# Triticum aestivum LOC123131748 Uncharacterized protein [A0A3B6NJT9]

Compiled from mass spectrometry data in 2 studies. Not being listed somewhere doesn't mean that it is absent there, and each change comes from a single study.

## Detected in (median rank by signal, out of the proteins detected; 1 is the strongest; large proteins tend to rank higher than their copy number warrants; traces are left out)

leaf  #85 of 4100 (1 study)

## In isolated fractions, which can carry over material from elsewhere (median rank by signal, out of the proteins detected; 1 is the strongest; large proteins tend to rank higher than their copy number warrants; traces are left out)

grain flour, albumin/globulin extract  #99 of 430 (1 study)

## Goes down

drought (20% PEG-6000, 8 days) vs control — leaves of hydroponically grown wheat seedlings (cultivar Leningradskaya 6) — 1.3-fold (n=3)